Title: THBS2 (Thrombospondin 2) in Macaca mulatta

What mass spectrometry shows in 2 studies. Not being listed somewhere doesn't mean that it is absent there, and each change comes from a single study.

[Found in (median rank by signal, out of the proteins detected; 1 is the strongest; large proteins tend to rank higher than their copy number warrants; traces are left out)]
• seminal plasma | #640 of 1600 (1 study)

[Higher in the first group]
• gestation day 135 vs day 85 [albumin-depleted amniotic fluid from pregnant rhesus macaques]: 1.5× (n=7)
• gestation day 135 vs day 110 [albumin-depleted amniotic fluid from pregnant rhesus macaques]: 1.8× (n=7)